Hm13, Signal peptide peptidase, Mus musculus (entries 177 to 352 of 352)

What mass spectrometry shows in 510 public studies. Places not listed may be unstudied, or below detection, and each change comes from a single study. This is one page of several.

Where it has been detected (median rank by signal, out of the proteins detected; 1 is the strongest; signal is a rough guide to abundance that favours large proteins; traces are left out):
- neuroblastoma tumor	no. 2500 of 8200 (2 studies, 1400 to 3600)
- forebrain excitatory neurons	no. 1900 of 4700 (1 study)
- testis	no. 2200 of 6200 (6 studies, 510 to 5900)
- Ba/F3 cells	no. 2000 of 5300 (2 studies, 1900 to 2100)
- cortex	no. 2300 of 6700 (1 study)
- splenic CD4+ T cells	no. 1100 of 1700 (1 study)
- glomerulus	no. 1800 of 4200 (3 studies, 1100 to 3000)
- GT1-7 cells	no. 1700 of 3700 (1 study)
- neural retina	no. 2300 of 6200 (2 studies, 2200 to 2400)
- mesangial cells	no. 1700 of 3500 (1 study)
- MutuDC cells	no. 2300 of 6400 (1 study)
- cortical cultures	no. 1900 of 4200 (1 study)
- pre-B cells	no. 1600 of 3100 (1 study)
- Th17 cells	no. 2000 of 4600 (2 studies, 1200 to 2700)
- diaphragm	no. 2300 of 6100 (1 study)
- heart	no. 2100 of 4900 (9 studies, middle half 2000 to 2500)
- cortical thymic epithelial cells	no. 1600 of 2900 (1 study)
- muscle	no. 1800 of 3500 (1 study)
- naive CD4+ T cells	no. 1800 of 3800 (2 studies, 1800 to 1900)
- midbrain	no. 2100 of 5100 (1 study)
- 2-cell embryo	no. 1400 of 2200 (1 study)
- cortical cultures (Mus musculus with Human alphaherpesvirus 1)	no. 1900 of 4100 (1 study)
- brain endothelial cells	no. 2000 of 4300 (5 studies, 710 to 2400)
- oocytes and preimplantation embryos	no. 1500 of 2600 (1 study)
- spinal cord stem cell cultures	no. 2100 of 4900 (1 study)
- ML-1 cells	no. 2500 of 7000 (1 study)
- cardiomyocytes	no. 2300 of 5500 (1 study)
- mast cells	no. 2500 of 6600 (1 study)
- 1-cell embryo	no. 1600 of 2500 (1 study)
- late 2-cell embryo	no. 2300 of 5200 (2 studies, 2200 to 2300)
- cerebellum	no. 2500 of 6300 (6 studies, 1000 to 4100)
- forearm bone	no. 2600 of 6400 (1 study)
- cortical GFP-negative cells	no. 2200 of 4700 (1 study)
- dentate gyrus	no. 2300 of 4700 (1 study)
- embryo	no. 2400 of 5400 (2 studies, 1900 to 3000)
- left ventricle	no. 2300 of 5000 (2 studies, 2000 to 2600)
- embryonic cerebral cortex	no. 2700 of 6200 (2 studies, 1900 to 3500)
- gastrocnemius muscle	no. 2000 of 3400 (2 studies, 1200 to 2700)
- embryo head	no. 3000 of 7400 (1 study)
- RAW264.7 cells (Mus musculus with Streptococcus suis)	no. 1800 of 2800 (1 study)
- alveolar type 2 cells	no. 2100 of 3700 (1 study)
- cecum	no. 2300 of 4200 (1 study)
- sperm	no. 2400 of 4700 (2 studies, 1300 to 3500)
- alveolar macrophages	no. 2200 of 4000 (1 study)
- pelvis	no. 2800 of 6100 (1 study)
- LM3 cells	no. 2700 of 5800 (1 study)
- round spermatids	no. 2800 of 6100 (2 studies, 1700 to 4000)
- soleus muscle	no. 2500 of 4800 (3 studies, 1900 to 2600)
- femur	no. 2900 of 6200 (1 study)
- blood progenitor cells	no. 3400 of 8300 (1 study)
- brain	no. 3100 of 6900 (15 studies, middle half 2500 to 4400)
- mIMCD3 cells	no. 2800 of 5400 (1 study)
- hippocampus	no. 3200 of 6800 (7 studies, 1500 to 5100)
- blastocyst	no. 2800 of 5100 (2 studies, 2400 to 3300)
- somites	no. 3500 of 7800 (1 study)
- anterior presomitic mesoderm	no. 3500 of 7800 (1 study)
- liver sinusoidal endothelial cells	no. 3300 of 6500 (1 study)
- head	no. 3100 of 5800 (1 study)
- striatum	no. 3600 of 7800 (3 studies, 3400 to 3800)
- lung tumor	no. 2900 of 5000 (2 studies, 2500 to 3400)
- morula	no. 2700 of 4300 (2 studies, 2000 to 3500)
- posterior presomitic mesoderm	no. 3700 of 7800 (1 study)
- embryonic stem cells	no. 3300 of 5600 (9 studies, middle half 2300 to 3400)
- small cell lung cancer cells	no. 3600 of 5700 (1 study)
- MH22a cells	no. 3900 of 6300 (1 study)
- thalamus	no. 4600 of 8800 (1 study)
- CGR8 cells	no. 4000 of 6000 (1 study)

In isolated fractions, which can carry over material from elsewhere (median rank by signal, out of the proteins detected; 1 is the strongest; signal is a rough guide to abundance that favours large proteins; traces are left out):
- bone marrow, membranes	no. 79 of 8500 (1 study)
- mesothelial cells, membranes	no. 92 of 6000 (1 study)
- small intestinal epithelial cells, membranes	no. 160 of 6400 (1 study)
- testis, extracellular vesicles	no. 100 of 500 (1 study)
- hepatic stellate cells, membranes	no. 340 of 3900 (1 study)
- embryonic fibroblasts, membranes	no. 340 of 3700 (1 study)
- spleen, integral membranes	no. 270 of 2200 (1 study)
- gonadal white adipocytes, culture medium	no. 510 of 6900 (1 study)
- C2C12 cells, cytoplasm	no. 530 of 6900 (1 study)
- splenic dendritic cells, intracellular compartment	no. 320 of 1500 (1 study)
- intestine, integral membranes	no. 380 of 1900 (1 study)
- placenta, extracellular vesicles	no. 320 of 1200 (1 study)
- pancreas, extracellular matrix-enriched fraction	no. 320 of 1200 (1 study)
- lung, extracellular vesicles	no. 520 of 2600 (1 study)
- liver, cytoplasm	no. 880 of 6600 (1 study)
- brain, extracellular vesicles	no. 660 of 3700 (1 study)
- adipocytes, extracellular vesicles	no. 490 of 1800 (1 study)
- E0771 LM2 cells, plasma membrane	no. 730 of 3300 (1 study)
- pancreas, soluble fraction	no. 830 of 4000 (1 study)
- J774 macrophages, light membranes	no. 740 of 3100 (1 study)
- liver, membranes	no. 670 of 2400 (1 study)
- brown adipocytes, mitochondria	no. 790 of 3200 (1 study)
- C2C12 cells, nucleus	no. 1300 of 5800 (1 study)

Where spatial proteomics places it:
- endoplasmic reticulum and golgi apparatus	E14TG2a cells
- endoplasmic reticulum	cortical neurons

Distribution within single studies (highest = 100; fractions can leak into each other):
- liver 100, kidney 42, brain 18
- intestinal crypt (Paneth cell-enriched) 100, intestinal villus 29, intestinal smooth muscle 17
- thymus 100, lung 88, spleen 86, kidney 17
- MII oocytes 100, late 1-cell embryo 97, late 2-cell embryo 47, 4-cell embryo 42, down to morula 25
- liver 100, kidney 55, brain 42
- stomach 100, lung 93, bone marrow 65, gonadal adipose tissue 58, down to heart 11
- dorsal root ganglion 100, paw skin 98, sciatic nerve 54, dorsal spinal cord 45
- fractions of neural stem cells: nucleus 100, whole 85, cytosol 27
- fractions of 4T1 cells: motile vesicles 100, blebbisomes 88, 2800 g pellet 84, large extracellular vesicles 27, down to small extracellular vesicles 4

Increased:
- high-fat diet vs normal chow diet — aorta arch of adult male Ldlr-/- mice — 1.5× (n=5)
- activated vs naive — primary B cells from mouse lymph nodes — 2× (n=3)
- sorafenib vs DMSO — C2C12 mouse myotubes — 1.8× (n=3)
- CD3/CD28 activation for 48 h vs non-stimulated, empty vector — primary CD4+ T cells from mice transduced with an empty vector — 1.6× (n=4)
- wild-type C. rodentium-attached cells (6 dpi) vs uninfected — EpCAM+ colonic epithelial cells sorted from distal colon of C57BL/6 mice — 2× (n=3)
- CRM12 C. rodentium-attached cells (6 dpi) vs uninfected — EpCAM+ colonic epithelial cells sorted from distal colon of C57BL/6 mice — 1.8× (n=3)
- lysolecithin lesion at 7 dpi vs no injection — corpus callosum of mice — 1.9× (n=4)
- lysolecithin lesion at 14 dpi vs no injection — corpus callosum of mice — 2.3× (n=5)
- CYLD-deficient vs wild-type, day 3 of reprogramming — mouse embryonic fibroblasts and early iPSC colonies during reprogramming with Yamanaka factors — 2.2× (n=3)
- Clpp knockout vs control, both with non-targeting siRNA — immortalized mouse embryonic fibroblasts — quantified only in CLPP KO (n=3)
- Lsd1 knockout vs wild type — mouse CCE embryonic stem cells — 1.5× (n=4)
- Elp3 knockout vs control, both with 50 nM rapamycin — mouse EPP2 pancreatic cancer cells with doxycycline-induced Cas9 — 1.7× (n=5)
- 48 h vs 0 h — mouse embryonic stem cell-derived gastruloids — 1.6× (n=3)
- 72 h vs 0 h — mouse embryonic stem cell-derived gastruloids — 2.1× (n=3)
- 96 h vs 0 h — mouse embryonic stem cell-derived gastruloids — 2.2× (n=3)
- 120 h vs 0 h — mouse embryonic stem cell-derived gastruloids — 1.9× (n=3)
- cardiac-specific Cox10 knockout vs wild type — heart of young mice — 1.3× (n=5)
- wild-type Citrobacter rodentium infection vs uninfected — intestinal epithelial cells isolated from the colon of mice — 1.5× (n=2)
- high-fat diet, L-NAME and chronic hypoxia vs standard chow diet — left ventricle of adult mice — 1.5× (n=5)
- DEN-induced tumor vs saline-treated liver — mitochondria isolated from liver of adult C3H/HeJ mice — 2.9× (n=8)
- DEN-induced tumor vs nontumor tissue of DEN-treated mice — mitochondria isolated from liver of adult C3H/HeJ mice — 2.5× (n=9)
- high-fat diet with ethanol in drinking water vs untreated — peptidisc membrane protein library from liver of mice — 2.1× (n=3)
- hepatocyte-specific Atg7 knockout vs control — cytoplasmic fraction of livers from 3-month-old C57BL/6 mice — 1.6×
- IgE, IL-4 and IL-33 vs untreated — cultured primary mouse mast cells — 1.7× (n=4)
- E15.5 vs E14 — neocortex lysate of CD-1 mice — 1.6× (n=3)
- cycloheximide vs control — mouse NIH/3T3 fibroblasts — 2.1× (n=4)
- postnatal day 5 vs day 2 — oocytes isolated from mouse ovaries — 5.2× (n=6)
- Pkp2 conditional knockout vs control — right ventricle of mice — 1.4× (n=5)
- imiquimod with vehicle gel vs vehicle gel only — back skin of adult mice — 1.6× (n=6)
- zygotene vs leptotene spermatocytes — sorted male germ cells from mouse testis — 2× (n=3)
- high-fat diet vs control diet — subcutaneous white adipose tissue of adult male C57BL/6 mice — 1.7× (n=6)
- hypoxia vs normoxia, wild type — murine T cells — 1.5× (n=4)
- high-fat diet vs control diet — visceral white adipose tissue of adult male C57BL/6 mice — 1.6× (n=6)
- high-fat diet in low responders vs control diet — visceral white adipose tissue of adult male C57BL/6 mice — 1.6× (n=6)

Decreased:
- 4 weeks vs 1 week of age — brain of C57BL/6J mice — 1.9× (n=9)
- Emc3 knockout vs floxed control — brown adipose tissue of mice — 2.5× (n=3)
- Beng50 vs untreated, wild-type cells — cultured mouse cells with wild-type ZNG1 — 1.6× (n=4)
- wild-type LSD1 rescue vs Lsd1 knockout — mouse CCE embryonic stem cells — 1.5× (n=4)
- catalytic-mutant LSD1 (A540E/K662A) rescue vs Lsd1 knockout — mouse CCE embryonic stem cells — 1.3× (n=4)
- LPS (6 h) vs untreated — immortalized mouse macrophages (wild type) — 1.7× (n=3)
- LPS (6 h) vs untreated, in MARCKS knockout cells — immortalized mouse macrophages with CRISPR MARCKS knockout — 1.7× (n=3)
- LPS (24 h) vs untreated, in MARCKS knockout cells — immortalized mouse macrophages with CRISPR MARCKS knockout — 1.5× (n=3)
- late 2-cell embryo vs late 1-cell embryo — mouse oocytes and preimplantation embryos — 2.1× (n=3)
- postnatal day 30 vs postnatal day 1, wild type — whole lenses of postnatal day 30 C57BL/6J mice vs whole lenses of postnatal day 1 C57BL/6J mice — 1.6× (n=3)
- MARCH1 overexpression vs control vector — cell-surface proteins captured from mouse M1 myeloid leukemia cells — quantified only in control (n=5)
- lean-mouse adipocyte EVs (ultracentrifugation) vs vehicle — SILAC heavy-labelled mouse MIN6 insulinoma cells — 1.8× (n=4)
- 4F mini-oocytes (day 21) vs in vivo fully grown oocytes — oocyte-like cells (mini-oocytes) induced in culture from mouse embryonic stem cells vs fully grown oocytes collected from ovaries of mice — 3.9× (n=3)
- 8F mini-oocytes (day 21) vs in vivo fully grown oocytes — oocyte-like cells (mini-oocytes) induced in culture from mouse embryonic stem cells vs fully grown oocytes collected from ovaries of mice — 1.6× (n=3)
- RNF185 shRNA knockdown vs empty pLKO vector control — mouse prostate cancer MPC3 cells — 1.7× (n=3)
- Mettl9 knockout vs wild type — neural stem cells differentiated in culture from mouse E14 embryonic stem cells — 2× (n=3)
- increased flexion loading (Ca3-6) vs normal loading (Ca6-9), in Sdc4 knockout mice — nucleus pulposus tissue from caudal intervertebral discs of mice — 2× (n=3)

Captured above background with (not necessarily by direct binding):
- TurboID-expressing cells vs untransduced cells, both with biotin and PBS — streptavidin pull-downs of biotinylated proteins from BV-2 mouse microglia expressing TurboID alone vs streptavidin pull-downs of biotinylated proteins from untransduced BV-2 mouse microglia — 2.6× (n=3)
- CD5-OST pull-down vs wild-type control pull-down, not stimulated — Strep-Tactin pull-downs from short-term expanded primary CD4+ T cells of mice — 6× (n=3)
- CD5-OST pull-down vs wild-type control pull-down, anti-CD3 and anti-CD4 stimulation for 120 s — Strep-Tactin pull-downs from short-term expanded primary CD4+ T cells of mice — 6.3× (n=3)
- CD5-OST pull-down vs wild-type control pull-down, anti-CD3 and anti-CD4 stimulation for 300 s — Strep-Tactin pull-downs from short-term expanded primary CD4+ T cells of mice — 5.4× (n=3)
- B2 SINE 3' fragment RNA pull-down vs biotin-only pull-down — sciatic nerve axoplasm of mice, pulled down with biotinylated RNA — 2.5× (n=3)

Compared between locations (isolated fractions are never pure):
- MoVes vs small EVs — extracellular vesicles from mouse 4T1 breast cancer cells — 30× higher (n=3)
- MoVes vs large EVs — extracellular vesicles from mouse 4T1 breast cancer cells — 3.3× higher (n=3)
- brain capillary fraction vs whole brain lysate — Mus musculus — 1.6× higher (n=4)
- isolated brain endothelial cells vs full brain tissue — Mus musculus — 2.2× higher (n=4)
- dorsal spinal cord vs dorsal root ganglia — Mus musculus — 2.2× lower (n=6)
- RFP-positive vs reporter-negative cells — FACS-sorted cells from mouse embryonic stem cell-derived gastruloids — 1.9× higher (n=3)
- crypt region (Paneth cell-enriched) vs villi — laser-capture microdissected regions of mouse small intestine — 3.4× higher (n=3)
- crypt region (Paneth cell-enriched) vs smooth muscle — laser-capture microdissected regions of mouse small intestine — 5.9× higher (n=3)
- kidney vs brain — Mus musculus — 2.3× higher (n=2)
- kidney vs liver, ZT4 — Mus musculus nuclear extract — 2.8× lower (n=3)
- kidney vs liver, ZT7 — Mus musculus nuclear extract — 3.3× lower (n=3)
- liver vs brain — Mus musculus — 5.4× higher (n=2)
- liver vs brain — Mus musculus — 2.4× higher (n=2)
- lung vs kidney — Mus musculus — 4.3× higher (n=3)
- lung vs liver — Mus musculus membranes — 2.4× higher (n=3)
- nucleus vs cytosol — mouse neural stem cells — 3.7× higher (n=4)
- pDC vs cDC1 — Mus musculus — 1.6× higher (n=4)
- pDC vs cDC2 — Mus musculus — 2.6× higher (n=4)
- TIS vs parental cell lysate — Mus musculus T-cell blasts — 2.7× lower (n=3)